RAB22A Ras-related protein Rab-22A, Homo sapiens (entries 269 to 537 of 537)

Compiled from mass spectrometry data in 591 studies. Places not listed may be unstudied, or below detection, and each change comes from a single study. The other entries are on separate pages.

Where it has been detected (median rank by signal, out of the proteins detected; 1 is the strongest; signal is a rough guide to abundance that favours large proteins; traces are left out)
embryoid bodies — no. 2900 of 4700 (1 study)
dental pulp stem cells — no. 2800 of 4400 (1 study)
AMO-1 cells — no. 3100 of 5300 (1 study)
Ewing sarcoma cells — no. 3600 of 7300 (1 study)
kidney tubular epithelial cells — no. 4100 of 9200 (1 study)
HepG2 cells — no. 3800 of 7900 (10 studies, middle half 3400 to 3900)
MEL202 R625G-DEG cells — no. 3800 of 7900 (1 study)
intestinal epithelial cell monolayers — no. 3100 of 5500 (1 study)
GP2d cells — no. 3400 of 6200 (1 study)
CD8+ CAR-T cells — no. 3400 of 6400 (1 study)
dermal lymphatic endothelial cells — no. 2900 of 4600 (1 study)
liver — no. 3100 of 5400 (6 studies, 2300 to 3900)
BJ-5ta cells — no. 3400 of 6400 (1 study)
placenta barrier model — no. 3600 of 7000 (1 study)
MRC-5 cells — no. 3300 of 5900 (1 study)
pancreatic tumor — no. 3900 of 8200 (2 studies, 3400 to 4400)
U2OS cells — no. 3700 of 7600 (7 studies, 1400 to 4700)
RPE1 cells — no. 3100 of 5100 (2 studies, 3000 to 3200)
tumor — no. 3400 of 6200 (1 study)
HEK293 cells — no. 3800 of 7700 (13 studies, middle half 3000 to 4400)
lung tumor — no. 3600 of 6800 (2 studies, 3300 to 3900)
esophagus — no. 3300 of 5900 (2 studies, 3200 to 3500)
colorectal cancer organoids — no. 3400 of 6200 (3 studies, 2000 to 3500)
LP-1 cells — no. 3900 of 8100 (1 study)
MRC-5 cells (Homo sapiens with Simian adenovirus Y25 with Severe acute respiratory syndrome coronavirus 2) — no. 3400 of 5900 (1 study)
OPM-2 cells — no. 3900 of 8100 (1 study)
SaOS-2 cells — no. 3700 of 7000 (1 study)
HaCaT cells (Homo sapiens with Human alphaherpesvirus 1) — no. 3300 of 5800 (1 study)
NCI-H1568 cells — no. 3700 of 7200 (1 study)
Jurkat cells — no. 3800 of 7500 (7 studies, 2900 to 5100)
MDA-MB-468 cells — no. 4600 of 11000 (1 study)
skin-derived mast cells — no. 2800 of 4100 (1 study)
iPSC-derived neurons — no. 3600 of 6800 (4 studies, 2900 to 5500)
kidney cortex — no. 3500 of 6200 (1 study)
cardiac endothelial cells — no. 4100 of 8400 (1 study)
pericytes — no. 3600 of 6500 (1 study)
N/TERT keratinocytes — no. 3100 of 4700 (1 study)
Hs 578T cells — no. 3400 of 5800 (1 study)
A-498 cells — no. 3900 of 7400 (1 study)
VCaP cells — no. 3800 of 7100 (1 study)
occipital artery — no. 2900 of 4200 (1 study)
microglia — no. 3800 of 7200 (1 study)
lung microvascular endothelial cells — no. 3100 of 4600 (1 study)
EBC-1 cells — no. 3800 of 7100 (1 study)
Huh7 cells (Homo sapiens with SARS coronavirus) — no. 3600 of 6500 (1 study)
low-grade serous ovarian carcinoma cell lines — no. 3400 of 5500 (1 study)
AGS cells — no. 3300 of 5300 (3 studies, 150 to 3500)
SNU-423 cells — no. 3700 of 6600 (1 study)
LM2 cells — no. 3900 of 7400 (1 study)
ERα-CALUX cells — no. 3200 of 4700 (1 study)
HCT116 cells — no. 4100 of 7900 (8 studies, middle half 3500 to 4700)
THP-1 macrophages — no. 3400 of 5600 (4 studies, 2500 to 3600)
frontal cortex — no. 3400 of 5300 (2 studies, 2300 to 4400)
SKOV3-IP1 cells — no. 3700 of 6300 (1 study)
Ewing sarcoma xenograft tumors (Homo sapiens with Mus musculus) — no. 3500 of 5600 (1 study)
HMC3 cells — no. 4200 of 8100 (2 studies, 3300 to 5100)
Ramos cells — no. 3800 of 6700 (2 studies, 3800 to 3900)
bone marrow mesenchymal stem cells — no. 3900 of 7100 (1 study)
LGG275 astrocytoma cells — no. 3400 of 5300 (1 study)
WM239A cells — no. 4000 of 7200 (1 study)
exocrine pancreas parenchyma — no. 3600 of 5900 (1 study)
liver sinusoidal endothelial cells — no. 3900 of 6800 (1 study)
luminal progenitor cells — no. 3600 of 5800 (1 study)
A549 cells (Homo sapiens with Influenza B virus) — no. 3500 of 5300 (1 study)
SK-N-BE(2) cells — no. 3900 of 6800 (2 studies)
SK-MEL-239 cells — no. 3300 of 4700 (1 study)
A375R cells — no. 3600 of 5600 (1 study)
TT cells — no. 4300 of 8100 (1 study)
left atrium — no. 3600 of 5300 (1 study)
lymphoma cell lines — no. 4700 of 9100 (1 study)
pancreatic stroma — no. 3600 of 5300 (1 study)
SK-MEL-28 cells — no. 5100 of 11000 (1 study)
colon cancer cells — no. 3800 of 6100 (1 study)
astrocytes — no. 3700 of 5600 (1 study)
U-87 MG cells — no. 4400 of 7900 (2 studies, 4300 to 4500)
sperm — no. 3500 of 5000 (3 studies, 3100 to 3600)
KM12C cells — no. 4100 of 6800 (1 study)
patient-derived tumoroids — no. 4000 of 6600 (1 study)
osteosarcoma cells — no. 4200 of 7100 (1 study)
right atrium — no. 3600 of 5300 (1 study)
A375 cells — no. 4000 of 6400 (6 studies, 2100 to 4200)
EGI-1 cells — no. 3800 of 5800 (1 study)
giant cell tumor of bone cells — no. 4200 of 7000 (1 study)
aortic endothelial cells — no. 4700 of 8600 (1 study)
vertebra bone marrow — no. 3700 of 5400 (1 study)
MV4-11 cells — no. 4300 of 7400 (3 studies, 2700 to 5000)
SUM159PT cells — no. 4100 of 6400 (2 studies, 3400 to 4700)
jejunal mucosa — no. 4100 of 6400 (1 study)
NCI-H2030 cells — no. 3800 of 5600 (2 studies, 3500 to 4200)
medulloblastoma — no. 4700 of 8200 (1 study)
pleura — no. 3800 of 5500 (1 study)
A549-hACE2 cells — no. 4200 of 6700 (1 study)
pericytes (Homo sapiens with Human immunodeficiency virus 1 with Severe acute respiratory syndrome coronavirus 2) — no. 4200 of 6500 (1 study)
medulloblastoma tumor — no. 4700 of 8300 (1 study)
A549-hACE2 cells (Homo sapiens with Severe acute respiratory syndrome coronavirus 2) — no. 4300 of 6700 (1 study)
A549 cells (Homo sapiens with Human adenovirus C serotype 5) — no. 3900 of 5600 (1 study)
induced pluripotent stem cells — no. 4600 of 7800 (5 studies, 160 to 5500)
neural progenitor cells — no. 4500 of 7300 (3 studies, 1500 to 5100)
DAOY cells — no. 4000 of 5900 (2 studies, 3400 to 4700)
jejunal enterocytes — no. 4100 of 6200 (1 study)
RCC4 cells — no. 4200 of 6300 (1 study)
NALM-6 cells — no. 4700 of 8100 (1 study)
pericytes (Homo sapiens with Severe acute respiratory syndrome coronavirus 2) — no. 4200 of 6500 (1 study)
blood outgrowth endothelial cells — no. 4800 of 8300 (1 study)
mesenchymal stem cells — no. 4600 of 7500 (1 study)
differentiated neural progenitor cells — no. 4100 of 5900 (1 study)
jejunal enteroids — no. 4400 of 6700 (1 study)
choroid plexus organoids — no. 4200 of 6300 (1 study)
AML cells — no. 4400 of 6600 (1 study)
HFFF2 cells — no. 4400 of 6700 (1 study)
1BR3-hTERT cells — no. 4600 of 7400 (1 study)
liver endothelial cells — no. 4900 of 8400 (1 study)
OCI-Ly1 cells — no. 4800 of 7900 (1 study)
BE(2)-C cells — no. 4700 of 7400 (1 study)
cancer cell lines — no. 4600 of 7300 (1 study)
lung endothelial cells — no. 5000 of 8500 (1 study)
H460 cells — no. 4400 of 6500 (1 study)
fibroblasts (Homo sapiens with human cytomegalovirus) — no. 4500 of 6600 (1 study)
HFFF-TERT fibroblasts (Homo sapiens with Human betaherpesvirus 5) — no. 4900 of 7800 (1 study)
brain endothelial cells — no. 5200 of 8500 (1 study)
endothelial colony forming cells — no. 5200 of 8300 (1 study)
RC-K8 cells — no. 5100 of 7800 (1 study)
trophectoderm-like cells — no. 5400 of 8600 (1 study)
kidney endothelial cells — no. 5400 of 8500 (1 study)
mobilized peripheral blood CD34+ cells — no. 5500 of 8300 (1 study)
LS180 cells — no. 6300 of 11000 (1 study)
SEM cells — no. 5700 of 8100 (1 study)
D283 Med cells — no. 6200 of 9600 (1 study)
T-REx-293 cells — no. 6100 of 8900 (1 study)
1321N1 cells — no. 7100 of 11000 (1 study)

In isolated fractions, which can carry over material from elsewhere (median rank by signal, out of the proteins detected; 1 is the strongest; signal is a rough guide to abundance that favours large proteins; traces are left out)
U2OS cells, mitochondrial membranes — no. 460 of 3600 (1 study)
MRC-5 cells, membranes — no. 440 of 2800 (1 study)
Kelly cells, plasma membrane — no. 500 of 3400 (1 study)
ARPE-19 cells, extracellular vesicles — no. 400 of 1700 (1 study)
ARPE-19 cells, late endosomes — no. 500 of 2400 (1 study)
ARPE-19 cells, early endosomes — no. 550 of 2600 (1 study)
myoblasts, membranes — no. 620 of 3000 (1 study)
amniotic fluid, extracellular vesicles — no. 830 of 4100 (2 studies, 550 to 1100)
SK-N-BE(2)-C cells, plasma membrane — no. 950 of 4900 (1 study)
NB-EBC1 cells, plasma membrane — no. 970 of 5000 (1 study)
PANC-1 cells, extracellular vesicles — no. 700 of 2500 (1 study)
IMR-5 cells, plasma membrane — no. 1000 of 4500 (1 study)
LAPC-4 cells, extracellular vesicles — no. 1100 of 5600 (1 study)
SHEP21N cells, membranes — no. 900 of 3200 (1 study)
U2OS cells, mitochondria-enriched membranes — no. 1100 of 3900 (1 study)
PC-3 cells, membranes — no. 1200 of 4600 (1 study)
SH-SY5Y cells, plasma membrane — no. 1300 of 4600 (1 study)
brain white matter, myelin — no. 1300 of 4600 (1 study)
neuroblastoma xenograft, plasma membrane — no. 1300 of 4300 (1 study)
glioblastoma cells, mitochondria-associated membranes — no. 1700 of 7500 (1 study)
NGP cells, plasma membrane — no. 1500 of 5500 (1 study)
A549 cells, late endosomes (Homo sapiens with Influenza A virus) — no. 2000 of 7200 (1 study)
A549 cells, early endosomes (Homo sapiens with Influenza A virus) — no. 2100 of 7400 (1 study)

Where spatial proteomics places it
cytoplasm — MRC-5 cells, fibroblasts
plasma membrane — U2OS cells, HEK293 cells

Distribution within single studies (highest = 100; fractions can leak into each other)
SK-BR-3 cells 100, MCF7 cells 98, LCC2 cells 73, HCC1954 cells 73, down to HCC1187 cells 45
HCC1419 cells 100, MCF7 cells 96, MDA-MB-157 cells 94, SUM149PT cells 77, down to CAL-51 cells 44
foreskin fibroblasts 100, embryoid bodies 44, embryonic stem cells 33
foreskin fibroblasts 100, embryoid bodies 42, embryonic stem cells 25
SK-MEL-1 cells 100, RPMI-7951 cells 96, SK-MEL-3 cells 83, SH-4 cells 51, down to A375 cells 31
COG-LL-355h cells 100, TALL-104 cells 99, COG-LL-394h cells 91, MOLT-13 cells 76, down to 697 cells 29
COR-L24 cells 100, SU.86.86 cells 88, KYSE-270 cells 70, TT cells 37
HUVEC 100, iPSC-derived endothelial cells 100, induced pluripotent stem cells 5
SNU-387 cells 100, SNU-182 cells 86, HuH-1 cells 66, PH5CH hepatocytes 60, down to Hep3B cells 10
MCF7 cells 100, NCI-H2030 cells 53, BLM cells 53, NCI-H1975 cells 42, down to K562 cells 21
AsPC-1 cells 100, Panc 10.05 cells 58, HPAC cells 52, SW1990 cells 43, down to MIA PaCa-2 cells 40
SNU-387 cells 100, SNU-182 cells 87, HuH-1 cells 68, PH5CM-LTb1 cells 63, down to Hep3B cells 10
GIN31 cells 100, astrocytes 57, GIN8 cells 55, GIN28 cells 44
GIN31 cells membranes 100, GIN8 cells membranes 77, astrocytes membranes 39, GIN28 cells membranes 35
fractions of MDA-MB-231 cells: small extracellular vesicles 100, blebbisomes 49, large extracellular vesicles 43, motile vesicles 42

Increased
human 1BR3-hTERT immortalized fibroblasts; 6 Gy irradiation (48 h) vs untreated, in PBRM1 knockout cells: 1.4-fold (n=2)
human cerebral organoids derived from stem cells; day 70 vs day 0 of differentiation: 1.5-fold (n=4)
human cerebral organoids derived from stem cells; day 120 vs day 0 of differentiation: 1.6-fold (n=4)
human CHLA-10 Ewing sarcoma cells with doxycycline-inducible EWSR1-FLI1 shRNA; doxycycline-induced EWSR1-FLI1 knockdown vs untreated: 1.6-fold (n=3)
primary human coronary artery endothelial cells cultured for 7 days; 1% O2 vs 20% O2 for 7 days: 1.6-fold (n=5)
10-week cortical organoids differentiated from human induced pluripotent stem cells vs human induced pluripotent stem cells (UCLiOO017-A-1 line); cortical organoids (IDMA medium) vs undifferentiated iPSCs: 13-fold (n=3)
10-week cortical organoids differentiated from human induced pluripotent stem cells vs human induced pluripotent stem cells (UCLiOO017-A-1 line); cortical organoids (BrainPhys medium) vs undifferentiated iPSCs: 9.3-fold (n=3)
cultured human cells (FamB set); Torin plus ATR inhibitor vs Torin alone: 1.3-fold (n=4)
embryoid bodies differentiated from human H9 embryonic stem cells vs human H9 embryonic stem cells; embryoid body differentiation vs undifferentiated stem cells: 1.3-fold (n=3)
embryoid bodies differentiated from human HS980 embryonic stem cells vs human HS980 embryonic stem cells; embryoid body differentiation vs undifferentiated stem cells: 1.6-fold (n=3)
human EW-7 Ewing sarcoma cells with doxycycline-inducible EWSR1-FLI1 shRNA; doxycycline-induced EWSR1-FLI1 knockdown vs untreated: 1.6-fold (n=3)
mitoplasts from human HEK293 cells; ATPAF1, ATPAF2 and FMC1 triple knockout vs wild type: 1.6-fold (n=2)
human HFFF-TERT fibroblasts; MG132 (from 2 h after infection) vs no MG132, in vaccinia virus infection at 12 h: 1.4-fold (n=3)
human HL-60 acute myeloid leukemia cells; venetoclax-azacitidine resistant subline vs parental: 1.9-fold (n=4)
human hiPSC-derived Ngn2-induced neurons vs human hiPSCs; Ngn2-induced neurons (18 days) vs hiPSCs: 6.5-fold (n=2)
H9 human embryonic stem cells differentiating into induced neurons by NGN2 induction; day 4 vs day 0 of neuronal differentiation: 1.6-fold (n=2)
H9 human embryonic stem cells differentiating into induced neurons by NGN2 induction; day 6 vs day 0 of neuronal differentiation: 2-fold (n=2)
H9 human embryonic stem cells differentiating into induced neurons by NGN2 induction; day 8 vs day 0 of neuronal differentiation: 2.5-fold (n=2)
H9 human embryonic stem cells differentiating into induced neurons by NGN2 induction; day 10 vs day 0 of neuronal differentiation: 3.2-fold (n=2)
H9 human embryonic stem cells differentiating into induced neurons by NGN2 induction; day 12 vs day 0 of neuronal differentiation: 3.4-fold (n=2)
human iPSC-derived NGN2-induced glial-free excitatory neurons (igNeurons) differentiated from iPSCs; 9 days of differentiation vs undifferentiated iPSCs: 1.7-fold (n=3)
human iPSC-derived NGN2-induced glial-free excitatory neurons (igNeurons) differentiated from iPSCs; day 40 neurons vs undifferentiated iPSCs: 2.6-fold (n=3)
human iPSC-derived cells carrying doxycycline-inducible NGN2, cultured feeder-free; day 7 of neuronal induction vs undifferentiated iPSCs: 3.7-fold (n=3)
human iPSC-derived cells carrying doxycycline-inducible NGN2, cultured feeder-free; day 14 of neuronal induction vs undifferentiated iPSCs: 4.1-fold (n=3)
human iPSC-derived endothelial cells vs human induced pluripotent stem cells; iPSC-derived endothelial cells (day 21) vs undifferentiated iPSCs: 14-fold (n=3)
human induced pluripotent stem cells differentiated into keratinocytes in culture; day 17 of differentiation vs day 0: 2.6-fold (n=5)
human KOLF2.1J iPSCs differentiated into neurons in culture; day 3 of neuronal differentiation vs undifferentiated iPSCs: 1.9-fold (n=5)
human KOLF2.1J iPSCs differentiated into neurons in culture; day 7 of neuronal differentiation vs undifferentiated iPSCs: 4.6-fold (n=5)
human KOLF2.1J iPSCs differentiated into neurons in culture; day 10 of neuronal differentiation vs undifferentiated iPSCs: 7.1-fold (n=5)
human KOLF2.1J iPSCs differentiated into neurons in culture; day 14 of neuronal differentiation vs undifferentiated iPSCs: 9.5-fold (n=5); this study has 2 more such comparisons
human Ff-I01 iPSCs differentiated into hepatocyte-like cells in 2D culture; day 11 of differentiation vs day 0 iPSCs: 1.5-fold (n=3)
human Ff-I01 iPSCs differentiated into hepatocyte-like cells in 2D culture; day 13 of differentiation vs day 0 iPSCs: 2.4-fold (n=3)
human Ff-I01 iPSCs differentiated into hepatocyte-like cells in 2D culture; day 17 of differentiation vs day 0 iPSCs: 4-fold (n=2)
human Ff-I01 iPSCs differentiated into hepatocyte-like cells in 2D culture; day 21 of differentiation vs day 0 iPSCs: 2.7-fold (n=3)
membrane proteins from human lung adenocarcinoma cell lines; CL1-5 cell line vs CL1-0 cell line: 1.7-fold (n=3)
human MCF10A cells; TGF-β1 (10 days) vs untreated: 1.3-fold (n=2)
human MDA-MB-231 breast cancer cells; palbociclib (7 days) vs DMSO, in serum-containing medium: 1.5-fold (n=2)
WHO grade I meningioma tumour tissue from patients; formalin-fixed paraffin-embedded vs fresh frozen preservation: 1.6-fold (n=8)
human MHH-ES-1 Ewing sarcoma cells with doxycycline-inducible EWSR1-FLI1 shRNA; doxycycline-induced EWSR1-FLI1 knockdown vs untreated: 2-fold (n=3)
human MIA PaCa-2 pancreatic cancer cells; JPH203 plus MK-2206 vs JPH203 alone: 1.6-fold (n=3)
human MOLM-14 acute myeloid leukemia cells; 100 nM crenolanib vs DMSO control: 1.3-fold (n=3)
pancreatic cells differentiated in vitro from human embryonic stem cell line HUES8; day 59 duct-like organoids vs day 13 pancreatic progenitors: 1.4-fold (n=3)
human PaTu-8902 pancreatic cancer cells; 500 nM brequinar (7 days) vs DMSO: 1.3-fold (n=3)
human PaTu-8902 pancreatic cancer cells; 5 uM brequinar (7 days) vs DMSO: 1.4-fold (n=3)
human ReNcell neural stem cells differentiated into neurons; day 8 vs day 0 of neuronal induction, 2D culture: 1.6-fold (n=2)
human ReNcell neural stem cells differentiated into neurons; day 18 vs day 0 of neuronal induction, 2D culture: 1.9-fold (n=2)
human ReNcell neural stem cells differentiated into neurons; day 8 vs day 0 of neuronal induction, 3D culture: 1.7-fold (n=2)
human ReNcell neural stem cells differentiated into neurons; day 18 vs day 0 of neuronal induction, 3D culture: 2.1-fold (n=2)
human RPE1 cells arrested in G1 with palbociclib; palbociclib 6 days vs 2 days: 1.3-fold (n=3)
human SH-SY5Y neuroblastoma cells; differentiated vs undifferentiated, wild type: 2-fold (n=3)
human SH-SY5Y neuroblastoma cells; retinoic acid in 10% FBS for 6 days vs undifferentiated: 1.8-fold (n=3)
human SH-SY5Y neuroblastoma cells; retinoic acid then retinoic acid plus TPA in 10% FBS for 6 days vs undifferentiated: 2-fold (n=3)
human SH-SY5Y neuroblastoma cells; retinoic acid in 3% FBS for 6 days vs undifferentiated: 1.6-fold (n=3)
human SH-SY5Y neuroblastoma cells; differentiation for 10 days vs undifferentiated, wild type: 1.7-fold (n=3)
full-thickness skin biopsies from leg wounds of healthy older adults; 2 days after wounding vs 1 day after wounding: 1.6-fold (n=14)
full-thickness skin biopsies from leg wounds of healthy older adults; 7 days after wounding vs 1 day after wounding: 1.4-fold (n=14)
human SUM159 breast cancer cells; MZ1-resistant vs parental: 1.5-fold (n=4)
human SW1222 colorectal cancer cells; hypoxia vs normoxia, both at pH 6.4: 1.7-fold (n=3)
human SW1222 colorectal cancer cells; acidic pH 6.4 vs pH 7.4, both in hypoxia: 1.5-fold (n=3)
intact dorsal forebrain-enriched telencephalic organoids grown from human H9 embryonic stem cells; day 60 vs day 40: 1.5-fold (n=3)
intact dorsal forebrain-enriched telencephalic organoids grown from human H9 embryonic stem cells; day 90 vs day 60: 1.3-fold (n=3)
culture supernatant of human THP-1 cells; TNF plus cycloheximide (4 h) vs before treatment: quantified only in 4 h (n=4)
PMA-differentiated human THP-1 macrophages vs human THP-1 cells; PMA-differentiated M0 macrophages vs undifferentiated THP-1 monocytes: 1.6-fold (n=3)
human U1 promonocytic cells latently infected with HIV-1; prostratin vs untreated: 1.4-fold (n=3)
human U1 promonocytic cells latently infected with HIV-1; DON plus prostratin vs untreated: 1.3-fold (n=3)
human U937 promonocytic cells; DON plus prostratin vs untreated: 1.4-fold (n=3)
human WI-38 fibroblast cells; aging vs control: 1.3-fold

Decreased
human 22Rv1 prostate cancer cells vs human RWPE-1 benign prostate epithelial cells; 22Rv1 prostate cancer cells vs benign RWPE-1 cells, both in MEM: 1.5-fold (n=3)
primary human brain astrocytes cultured from healthy cortical tissue; SARS-CoV-2 infection vs mock: 1.6-fold (n=3)
primary human brain astrocytes cultured from healthy cortical tissue; HIV-1 and SARS-CoV-2 co-infection vs mock: 1.4-fold (n=3)
primary B cells isolated from human peripheral blood and cultured; EBV infection (2 days) vs uninfected: 1.4-fold (n=3)
primary B cells isolated from human peripheral blood and cultured; EBV infection (4 days) vs uninfected: 2.1-fold (n=3)
primary B cells isolated from human peripheral blood and cultured; EBV infection (7 days) vs uninfected: 2.3-fold (n=3)
primary B cells isolated from human peripheral blood and cultured; EBV infection (14 days) vs uninfected: 2.4-fold (n=3)
primary B cells isolated from human peripheral blood and cultured; EBV infection (28 days) vs uninfected: 1.9-fold (n=3)
human induced pluripotent stem cells 201B7 vs human dermal fibroblasts HDF1388 in culture; iPSC 201B7 vs parental dermal fibroblasts: 1.9-fold (n=3)
infrarenal abdominal aorta tissue from human adults; aneurysm tissue without thrombus vs control aorta: 3.3-fold (n=5)
lysosomes isolated by Lyso-IP from human K562 CRISPRi cells (total lysosomal extract); ATP6V1E1 knockdown vs non-targeting control: 1.4-fold (n=3)
human MCF7 breast cancer cells; miR-200c knockout vs wild type, both treated with 5 µM doxorubicin for 6 h: 1.7-fold (n=3)
human U251 glioblastoma cells under continuous temozolomide treatment; temozolomide for 6 days vs untreated: 3.4-fold (n=5)

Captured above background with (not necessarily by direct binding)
PhastID proximity-labeling streptavidin pull-downs from human A549 cells; wild-type KRAS PhastID pull-down vs no-bait control: quantified only in KRAS WT bait (n=3)
PhastID proximity-labeling streptavidin pull-downs from human A549 cells; KRAS G12C PhastID pull-down vs no-bait control: quantified only in KRAS G12C bait (n=3)
streptavidin pull-downs of cell-surface proximity-labelled human MEL562 melanoma cells; TLR7 probe vs IgG control: 5.3-fold (n=3)
streptavidin pull-downs from human cells with doxycycline-induced NRAS Q61R expression after 14 days of senescence induction; 673A-Ald probe pull-down vs DMSO no-probe control: quantified only in 673A-Ald probe (n=4)

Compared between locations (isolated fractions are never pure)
extracellular vesicles isolated by density gradient from postmortem brain tissue of individuals with Alzheimer's disease; density fraction 7 (mitochondria-enriched EVs) vs fraction 4 (endo-lysosomal-enriched EVs): 1.8-fold lower (n=8)
Homo sapiens; foreskin fibroblasts vs H9 embryonic stem cells: 3-fold higher (n=3)
Homo sapiens; foreskin fibroblasts vs HS980 embryonic stem cells: 4-fold higher (n=3)
Homo sapiens; hepatic stellate cells vs hepatocytes: 5.9-fold higher (n=3)
Homo sapiens; HepG2 cells vs PH5CH hepatocytes: 2.1-fold lower (n=3)
Homo sapiens; HUVECs vs iPSCs: 14-fold higher (n=3)
extracellular vesicles from conditioned medium of human Jurkat cells; 30,000 g pellet vs 10,000 g pellet: 2-fold higher (n=3)
extracellular vesicles from conditioned medium of human Jurkat cells; 100,000 g pellet vs 10,000 g pellet: 3.6-fold higher (n=3)
Homo sapiens; KURAMOCHI vs OVSAHO cells: 1.6-fold lower (n=6)
extracellular vesicles from human MDA-MB-231 breast cancer cells; MoVes vs small EVs: 2.3-fold lower (n=3)
human SW480 colorectal cancer cells; small extracellular vesicles vs cell lysate: 7.6-fold higher (n=3)
human SW480 colorectal cancer cells; large extracellular vesicles vs cell lysate: 7.3-fold higher (n=3)
human SW620 colorectal cancer cells; small extracellular vesicles vs cell lysate: 9.3-fold higher (n=3)
human SW620 colorectal cancer cells; large extracellular vesicles vs cell lysate: 7.7-fold higher (n=3)
human SW620 colorectal cancer cells; small membrane-bound remnants vs cell lysate: 3.4-fold higher (n=3)